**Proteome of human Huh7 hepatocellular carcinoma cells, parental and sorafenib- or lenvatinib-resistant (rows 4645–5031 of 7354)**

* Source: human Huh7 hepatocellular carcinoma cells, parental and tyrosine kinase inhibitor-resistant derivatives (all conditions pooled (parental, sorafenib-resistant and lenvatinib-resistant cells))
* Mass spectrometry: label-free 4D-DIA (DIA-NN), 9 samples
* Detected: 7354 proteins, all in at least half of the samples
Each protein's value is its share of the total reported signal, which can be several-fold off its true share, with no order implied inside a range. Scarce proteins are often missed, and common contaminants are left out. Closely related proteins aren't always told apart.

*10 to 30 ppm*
* AAMP – Angio-associated migratory cell protein
* AARSD1 – Alanyl-tRNA editing protein Aarsd1
* ABCF3 – ATP-binding cassette sub-family F member 3
* ABHD17A – Alpha/beta hydrolase domain-containing protein 17A
* ABHD6 – Monoacylglycerol lipase ABHD6
* ABRACL – Costars family protein ABRACL
* ACTR5 – Actin-related protein 5
* ACVR1 – Activin receptor type-1
* ACYP2 – Acylphosphatase-2
* ADGRG2 – Adhesion G-protein coupled receptor G2
* ADI1 – Acireductone dioxygenase
* ADISSP – Adipose-secreted signaling protein
* AHDC1 – Transcription factor Gibbin
* AKAP12 – A-kinase anchor protein 12
* AKT1S1 – Proline-rich AKT1 substrate 1
* ALPI – Intestinal-type alkaline phosphatase
* AMIGO2 – Amphoterin-induced protein 2
* ANAPC1 – Anaphase-promoting complex subunit 1
* ANAPC4 – Anaphase-promoting complex subunit 4
* ANKRD52 – Serine/threonine-protein phosphatase 6 regulatory ankyrin repeat subunit C
* APOD – Apolipoprotein D
* ARAP1 – Arf-GAP with Rho-GAP domain, ANK repeat and PH domain-containing protein 1
* ARID4B – AT-rich interactive domain-containing protein 4B
* ARL3 – ADP-ribosylation factor-like protein 3
* ARRDC3 – Arrestin domain-containing protein 3
* ATF7 – Cyclic AMP-dependent transcription factor ATF-7
* ATG3 – Ubiquitin-like-conjugating enzyme ATG3
* ATG5 – Autophagy protein 5
* B3GALNT2 – UDP-GalNAc:beta-1,3-N-acetylgalactosaminyltransferase 2
* BAG4 – BAG family molecular chaperone regulator 4
* BCR – Breakpoint cluster region protein
* BHLHA15 – Class A basic helix-loop-helix protein 15
* BID – BH3-interacting domain death agonist
* BLZF1 – Golgin-45
* BORCS5 – BLOC-1-related complex subunit 5
* BRK1 – Protein BRICK1
* BRPF3 – Bromodomain and PHD finger-containing protein 3
* C6orf89 – Bombesin receptor-activated protein C6orf89
* CA12 – Carbonic anhydrase 12
* CALCOCO2 – Calcium-binding and coiled-coil domain-containing protein 2
* CAMSAP3 – Calmodulin-regulated spectrin-associated protein 3
* CAPN7 – Calpain-7
* CASP8 – Caspase-8
* CCDC127 – Coiled-coil domain-containing protein 127
* CCDC22 – Coiled-coil domain-containing protein 22
* CCDC90B – Coiled-coil domain-containing protein 90B, mitochondrial
* CCNH – Cyclin-H
* CCZ1B/CCZ1 – Vacuolar fusion protein CCZ1 homolog B
* CD109 – CD109 antigen
* CDC123 – Translation initiation factor eIF2 assembly protein
* CDC42BPB – Serine/threonine-protein kinase MRCK beta
* CDK16 – Cyclin-dependent kinase 16
* CDK2AP1 – Cyclin-dependent kinase 2-associated protein 1
* CDK5 – Cyclin-dependent kinase 5
* CDKN2A – Tumor suppressor ARF
* CENPH – Centromere protein H
* CEP43 – Centrosomal protein 43
* CHD3 – Chromodomain-helicase-DNA-binding protein 3
* CHMP7 – Charged multivesicular body protein 7
* CHST9 – Carbohydrate sulfotransferase 9
* CISD3 – CDGSH iron-sulfur domain-containing protein 3, mitochondrial
* CKAP2 – Cytoskeleton-associated protein 2
* CKAP2L – Cytoskeleton-associated protein 2-like
* CLCN6 – H(+)/Cl(-) exchange transporter 6
* CLK2 – Dual specificity protein kinase CLK2
* CLK4 – Dual specificity protein kinase CLK4
* CLYBL – Citramalyl-CoA lyase, mitochondrial
* CNNM3 – Metal transporter CNNM3
* CNOT10 – CCR4-NOT transcription complex subunit 10
* CNOT7 – CCR4-NOT transcription complex subunit 7
* COBLL1 – Cordon-bleu protein-like 1
* COCH – Cochlin
* COMMD6 – COMM domain-containing protein 6
* COPG2 – Coatomer subunit gamma-2
* COPS6 – COP9 signalosome complex subunit 6
* COQ10B – Coenzyme Q-binding protein COQ10 homolog B, mitochondrial
* COQ3 – Ubiquinone biosynthesis O-methyltransferase, mitochondrial
* COQ8B – Atypical kinase COQ8B, mitochondrial
* CORO7 – Coronin-7
* COTL1 – Coactosin-like protein
* CTBS – Di-N-acetylchitobiase
* CTDSP1 – Carboxy-terminal domain RNA polymerase II polypeptide A small phosphatase 1
* CUL5 – Cullin-5
* CXCL1 – Growth-regulated alpha protein
* CYP4F2 – Cytochrome P450 4F2
* DCBLD1 – Discoidin, CUB and LCCL domain-containing protein 1
* DCTN6 – Dynactin subunit 6
* DCTPP1 – dCTP pyrophosphatase 1
* DDI2 – Protein DDI1 homolog 2
* DHX29 – ATP-dependent RNA helicase DHX29
* DNAAF10 – Dynein axonemal assembly factor 10
* DNAH5 – Dynein axonemal heavy chain 5
* DNAJB2 – DnaJ homolog subfamily B member 2
* DOHH – Deoxyhypusine hydroxylase
* DPP9 – Dipeptidyl peptidase 9
* DUS3L – tRNA-dihydrouridine(47) synthase [NAD(P)(+)]-like
* DYSF – Dysferlin
* EFR3A – Protein EFR3 homolog A
* EGFL7 – Epidermal growth factor-like protein 7
* EIF2D – Eukaryotic translation initiation factor 2D
* ELP2 – Elongator complex protein 2
* ELP3 – Elongator complex protein 3
* EMC10 – ER membrane protein complex subunit 10
* EME1 – Structure-specific endonuclease subunit EME1
* ENTPD6 – Ectonucleoside triphosphate diphosphohydrolase 6
* EPS15 – Epidermal growth factor receptor substrate 15
* EXOC1 – Exocyst complex component 1
* FANCI – Fanconi anemia group I protein
* FBXO22 – F-box only protein 22
* FBXW11 – F-box/WD repeat-containing protein 11
* FDX2 – Ferredoxin-2, mitochondrial
* FERMT3 – Fermitin family homolog 3
* FEZ2 – Fasciculation and elongation protein zeta-2
* FGFR3 – Fibroblast growth factor receptor 3
* FKBP14 – Peptidyl-prolyl cis-trans isomerase FKBP14
* FSCN1 – Fascin
* GALC – Galactocerebrosidase
* GATA4 – Transcription factor GATA-4
* GATD1 – Glutamine amidotransferase-like class 1 domain-containing protein 1
* GBP2 – Guanylate-binding protein 2
* GDF15 – Growth/differentiation factor 15
* GID8 – Glucose-induced degradation protein 8 homolog
* GINM1 – Glycoprotein integral membrane protein 1
* GINS3 – DNA replication complex GINS protein PSF3
* GNPNAT1 – Glucosamine 6-phosphate N-acetyltransferase
* GOLGA3 – Golgin subfamily A member 3
* GPC6 – Glypican-6
* GPRIN1 – G protein-regulated inducer of neurite outgrowth 1
* GSK3B – Glycogen synthase kinase-3 beta
* GSTM1 – Glutathione S-transferase Mu 1
* GUF1 – Translation factor GUF1, mitochondrial
* HABP2 – Factor VII-activating protease
* HID1 – Protein HID1
* HIP1 – Huntingtin-interacting protein 1
* HLTF – Helicase-like transcription factor
* HMBS – Porphobilinogen deaminase
* HMGCR – 3-hydroxy-3-methylglutaryl-coenzyme A reductase
* HOMEZ – Homeobox and leucine zipper protein Homez
* ICAM2 – Intercellular adhesion molecule 2
* IL32 – Interleukin-32
* IMPA1 – Inositol monophosphatase 1
* ING3 – Inhibitor of growth protein 3
* INO80 – Chromatin-remodeling ATPase INO80
* IPO9 – Importin-9
* IQGAP3 – Ras GTPase-activating-like protein IQGAP3
* IQSEC1 – IQ motif and SEC7 domain-containing protein 1
* KALRN – Kalirin
* KANK1 – KN motif and ankyrin repeat domain-containing protein 1
* KAT14 – Cysteine-rich protein 2-binding protein
* KAT2A – Histone acetyltransferase KAT2A
* KCTD10 – Potassium channel tetramerization domain containing 10
* KHDRBS3 – KH domain-containing, RNA-binding, signal transduction-associated protein 3
* KMT2D – Histone-lysine N-methyltransferase 2D
* KXD1 – KxDL motif-containing protein 1
* KYNU – Kynureninase
* L3MBTL3 – Lethal(3)malignant brain tumor-like protein 3
* LIAS – Lipoyl synthase, mitochondrial
* LIG1 – DNA ligase 1
* LIMCH1 – LIM and calponin homology domains-containing protein 1
* LIN9 – Protein lin-9 homolog
* LMF1 – Lipase maturation factor 1
* LPP – Lipoma-preferred partner
* LRIG3 – Leucine-rich repeats and immunoglobulin-like domains protein 3
* LRP8 – Low-density lipoprotein receptor-related protein 8
* LRRC40 – Leucine-rich repeat-containing protein 40
* LRRC57 – Leucine-rich repeat-containing protein 57
* LRRC8D – Volume-regulated anion channel subunit LRRC8D
* MARCHF6 – E3 ubiquitin-protein ligase MARCHF6
* MATN3 – Matrilin-3
* MBD4 – Methyl-CpG-binding domain protein 4
* MBTPS2 – Membrane-bound transcription factor site-2 protease
* MCPH1 – Microcephalin
* MDK – Midkine
* MED13 – Mediator of RNA polymerase II transcription subunit 13
* MED26 – Mediator of RNA polymerase II transcription subunit 26
* MED31 – Mediator of RNA polymerase II transcription subunit 31
* MEMO1 – Protein MEMO1
* MFGE8 – Lactadherin
* MFSD6 – Major facilitator superfamily domain-containing protein 6
* MGAT4A – Alpha-1,3-mannosyl-glycoprotein 4-beta-N-acetylglucosaminyltransferase A
* MICAL1 – [F-actin]-monooxygenase MICAL1
* MICU1 – Calcium uptake protein 1, mitochondrial
* MIEF1 – Mitochondrial dynamics protein MIEF1
* MIOS – GATOR2 complex protein MIOS
* MIS12 – Protein MIS12 homolog
* MIS18A – Protein Mis18-alpha
* MIS18BP1 – Mis18-binding protein 1
* MLST8 – Target of rapamycin complex subunit LST8
* MPZL3 – Myelin protein zero-like protein 3
* MRFAP1 – MORF4 family-associated protein 1
* MRM2 – rRNA methyltransferase 2, mitochondrial
* MTERF4 – Transcription termination factor 4, mitochondrial
* MTMR1 – Phosphatidylinositol-3-phosphate phosphatase MTMR1
* MTMR10 – Myotubularin-related protein 10
* MTUS1 – Microtubule-associated tumor suppressor 1
* MYL6B – Myosin light chain 6B
* MYO9B – Unconventional myosin-IXb
* MYRF – Myelin regulatory factor
* NAA25 – N-alpha-acetyltransferase 25, NatB auxiliary subunit
* NCALD – Neurocalcin-delta
* NCAPH2 – Condensin-2 complex subunit H2
* NCK2 – Cytoplasmic protein NCK2
* NDRG2 – Protein NDRG2
* NEMF – Ribosome quality control complex subunit NEMF
* NGRN – Neugrin
* NHSL3 – NHS-like protein 3
* NIT1 – Deaminated glutathione amidase
* NOCT – Nocturnin
* NOSTRIN – Nostrin
* NPAT – Protein NPAT
* NPR2 – Atrial natriuretic peptide receptor 2
* NR1H4 – Bile acid receptor
* NRF1 – Nuclear respiratory factor 1
* NT5DC3 – 5'-nucleotidase domain-containing protein 3
* NUDT16L1 – Tudor-interacting repair regulator protein
* OCRL – Inositol polyphosphate 5-phosphatase OCRL
* OSTF1 – Osteoclast-stimulating factor 1
* OTUD7B – OTU domain-containing protein 7B
* PAAF1 – Proteasomal ATPase-associated factor 1
* PAK1 – Serine/threonine-protein kinase PAK 1
* PAPOLA – Poly(A) polymerase alpha
* PAPOLG – Poly(A) polymerase gamma
* PARP14 – Protein mono-ADP-ribosyltransferase PARP14
* PARP4 – Protein mono-ADP-ribosyltransferase PARP4
* PBK – Lymphokine-activated killer T-cell-originated protein kinase
* PCDHB5 – Protocadherin beta-5
* PCDHGB5 – Protocadherin gamma-B5
* PDSS1 – All trans-polyprenyl-diphosphate synthase PDSS1
* PEX19 – Peroxisomal biogenesis factor 19
* PFKM – ATP-dependent 6-phosphofructokinase, muscle type
* PGM2 – Phosphopentomutase
* PHF2 – Lysine-specific demethylase PHF2
* PHF8 – Histone lysine demethylase PHF8
* PHKA2 – Phosphorylase b kinase regulatory subunit alpha, liver isoform
* PIAS1 – E3 SUMO-protein ligase PIAS1
* PIH1D1 – PIH1 domain-containing protein 1
* PIP4K2A – Phosphatidylinositol 5-phosphate 4-kinase type-2 alpha
* PITPNA – Phosphatidylinositol transfer protein alpha isoform
* PLA2G15 – Lysosomal phospholipase A and acyltransferase
* PLCD1 – 1-phosphatidylinositol 4,5-bisphosphate phosphodiesterase delta-1
* PMF1 – Polyamine-modulated factor 1
* POLR1H – DNA-directed RNA polymerase I subunit RPA12
* POLR3F – DNA-directed RNA polymerase III subunit RPC6
* PPM1H – Protein phosphatase 1H
* PPM1L – Protein phosphatase 1L
* PPP1R2 – Protein phosphatase inhibitor 2
* PPP4R2 – Serine/threonine-protein phosphatase 4 regulatory subunit 2
* PPTC7 – Protein phosphatase PTC7 homolog
* PRKCI – Protein kinase C iota type
* PRMT3 – Protein arginine N-methyltransferase 3
* PSMB10 – Proteasome subunit beta type-10
* PSMD10 – 26S proteasome non-ATPase regulatory subunit 10
* PTBP2 – Polypyrimidine tract-binding protein 2
* PTPRA – Receptor-type tyrosine-protein phosphatase alpha
* PTPRM – Receptor-type tyrosine-protein phosphatase mu
* PXMP4 – Peroxisomal membrane protein 4
* Q6ZSR9 – Uncharacterized protein FLJ45252
* QNG1 – Queuosine 5'-phosphate N-glycosylase/hydrolase
* QRICH1 – Transcriptional regulator QRICH1
* RAB30 – Ras-related protein Rab-30
* RABGEF1 – Rab5 GDP/GTP exchange factor
* RABGGTA – Geranylgeranyl transferase type-2 subunit alpha
* RASGRP1 – RAS guanyl-releasing protein 1
* RB1 – Retinoblastoma-associated protein
* RBBP9 – Serine hydrolase RBBP9
* REPIN1 – DNA-binding protein REPIN1
* RFX1 – MHC class II regulatory factor RFX1
* RGPD5 – RANBP2-like and GRIP domain-containing protein 5/6
* RHBDD3 – Rhomboid domain-containing protein 3
* RHOU – Rho-related GTP-binding protein RhoU
* RIC8A – Chaperone Ric-8A
* RLF – Zinc finger protein Rlf
* RNASET2 – Ribonuclease T2
* RNF114 – E3 ubiquitin-protein ligase RNF114
* RNF13 – E3 ubiquitin-protein ligase RNF13
* RPP38 – Ribonuclease P protein subunit p38
* RRM2 – Ribonucleoside-diphosphate reductase subunit M2
* RXRB – Retinoic acid receptor RXR-beta
* S100A14 – Protein S100-A14
* S100A16 – Protein S100-A16
* SEC11C – Signal peptidase complex catalytic subunit SEC11C
* SELENON – Selenoprotein N
* SENP1 – Sentrin-specific protease 1
* SGO1 – Shugoshin 1
* SGPP1 – Sphingosine-1-phosphate phosphatase 1
* SKIC3 – Superkiller complex protein 3
* SKP2 – S-phase kinase-associated protein 2
* SLC26A11 – Sodium-independent sulfate anion transporter
* SLC26A6 – Solute carrier family 26 member 6
* SLC2A13 – Proton myo-inositol cotransporter
* SLC36A1 – Proton-coupled amino acid transporter 1
* SLC38A10 – Solute carrier family 38 member 10
* SLC39A11 – Zinc transporter ZIP11
* SLC41A2 – Solute carrier family 41 member 2
* SLC44A2 – Choline transporter-like protein 2
* SLC4A11 – Solute carrier family 4 member 11
* SLC4A4 – Electrogenic sodium bicarbonate cotransporter 1
* SLC51B – Organic solute transporter subunit beta
* SLC6A14 – Sodium- and chloride-dependent neutral and basic amino acid transporter B(0+)
* SLC7A1 – High affinity cationic amino acid transporter 1
* SLC9A1 – Sodium/hydrogen exchanger 1
* SLK – STE20-like serine/threonine-protein kinase
* SMIM26 – Small integral membrane protein 26
* SMIM8 – Small integral membrane protein 8
* SMPDL3B – Acid sphingomyelinase-like phosphodiesterase 3b
* SNX12 – Sorting nexin-12
* SNX6 – Sorting nexin-6
* SOX13 – Transcription factor SOX-13
* SP100 – Nuclear autoantigen Sp-100
* SPDL1 – Protein Spindly
* SREBF2 – Sterol regulatory element-binding protein 2
* SSH3 – Protein phosphatase Slingshot homolog 3
* ST7 – Suppressor of tumorigenicity 7 protein
* STAMBP – STAM-binding protein
* STS – Steryl-sulfatase
* SYNGR3 – Synaptogyrin-3
* SYNM – Synemin
* SYVN1 – E3 ubiquitin-protein ligase synoviolin
* TACC3 – Transforming acidic coiled-coil-containing protein 3
* TBC1D5 – TBC1 domain family member 5
* TBK1 – Serine/threonine-protein kinase TBK1
* TCEA1 – Transcription elongation factor A protein 1
* TCEA3 – Transcription elongation factor A protein 3
* TGFB2 – Transforming growth factor beta-2 proprotein
* TGFBR1 – TGF-beta receptor type-1
* THAP12 – 52 kDa repressor of the inhibitor of the protein kinase
* TIMP2 – Metalloproteinase inhibitor 2
* TJP3 – Tight junction protein ZO-3
* TMCC3 – Transmembrane and coiled-coil domain protein 3
* TMEM120A – Transmembrane protein 120A
* TMEM242 – Transmembrane protein 242
* TMEM259 – Membralin
* TMEM35B – Transmembrane protein 35B
* TMEM9 – Proton-transporting V-type ATPase complex assembly regulator TMEM9
* TRIM14 – Tripartite motif-containing protein 14
* TRIM3 – Tripartite motif-containing protein 3
* TRIM5 – Tripartite motif-containing protein 5
* TRIP12 – E3 ubiquitin-protein ligase
* TRIP4 – Activating signal cointegrator 1
* TRUB2 – Pseudouridylate synthase TRUB2, mitochondrial
* TSC1 – Hamartin
* TSKU – Tsukushi
* TSPYL2 – Testis-specific Y-encoded-like protein 2
* TTK – Dual specificity protein kinase TTK
* TUBGCP6 – Gamma-tubulin complex component 6
* TWNK – Twinkle mtDNA helicase
* TXNDC11 – Thioredoxin domain-containing protein 11
* TYW1 – S-adenosyl-L-methionine-dependent tRNA 4-demethylwyosine synthase TYW1
* UBAC2 – Ubiquitin-associated domain-containing protein 2
* UBE3A – Ubiquitin-protein ligase E3A
* UBE4B – Ubiquitin conjugation factor E4 B
* UBL3 – Ubiquitin-like protein 3
* UBXN8 – UBX domain-containing protein 8
* UGGT2 – UDP-glucose:glycoprotein glucosyltransferase 2
* UGT1A6 – UDP-glucuronosyltransferase 1A6
* UGT2B7 – UDP-glucuronosyltransferase 2B7
* UNC45A – Protein unc-45 homolog A
* UPF3B – Regulator of nonsense transcripts 3B
* USP11 – Ubiquitin carboxyl-terminal hydrolase 11
* USP28 – Ubiquitin carboxyl-terminal hydrolase 28
* USP47 – Ubiquitin carboxyl-terminal hydrolase 47
* UTP23 – rRNA-processing protein UTP23 homolog
* VASN – Vasorin
* VCPIP1 – Deubiquitinating protein VCPIP1
* VGLL3 – Transcription cofactor vestigial-like protein 3
* VPS11 – Vacuolar protein sorting-associated protein 11 homolog
* VPS26B – Vacuolar protein sorting-associated protein 26B
* VPS37C – Vacuolar protein sorting-associated protein 37C
* VPS53 – Vacuolar protein sorting-associated protein 53 homolog
* WBP4 – WW domain-binding protein 4
* WDHD1 – WD repeat and HMG-box DNA-binding protein 1
* WDR13 – WD repeat-containing protein 13
* XPO4 – Exportin-4
* XRN1 – 5'-3' exoribonuclease 1
* YAP1 – Transcriptional coactivator YAP1
* YPEL5 – Protein yippee-like 5
* ZBTB11 – Zinc finger and BTB domain-containing protein 11
* ZNF316 – Zinc finger protein 316
* ZNF428 – Zinc finger protein 428
* ZNF48 – Zinc finger protein 48
* ZNF597 – Zinc finger protein 597
* ZNF622 – Cytoplasmic 60S subunit biogenesis factor ZNF622
* ZNF629 – Zinc finger protein 629
* ZNF768 – Zinc finger protein 768
* ZNHIT6 – Box C/D snoRNA protein 1
* ZPR1 – Zinc finger protein ZPR1
* ZRSR2 – U2 small nuclear ribonucleoprotein auxiliary factor 35 kDa subunit-related protein 2